Proteasome subunit alpha type (PSMA2), Canis lupus

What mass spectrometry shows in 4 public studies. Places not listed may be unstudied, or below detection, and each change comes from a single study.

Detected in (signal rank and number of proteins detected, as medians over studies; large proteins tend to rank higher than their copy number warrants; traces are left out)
• SI-6 cells (Canis lupus familiaris with Influenza A virus) — no. 650 of 1300 (1 study)
• endothelial colony-forming cells — no. 1700 of 7200 (1 study)
• MDCK cells (Canis lupus familiaris with Influenza A virus) — no. 730 of 1300 (1 study)

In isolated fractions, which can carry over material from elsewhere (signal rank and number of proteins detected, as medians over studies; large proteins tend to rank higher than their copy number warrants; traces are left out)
• MDCK cells, extracellular vesicles — no. 210 of 780 (1 study)
• ileum, mucus — no. 500 of 3100 (1 study)
• cecum, mucus — no. 480 of 2700 (1 study)
• duodenum, mucus — no. 540 of 3300 (1 study)
• jejunum, mucus — no. 590 of 3500 (1 study)
• distal colon, mucus — no. 640 of 3600 (1 study)
• proximal colon, mucus — no. 650 of 3200 (1 study)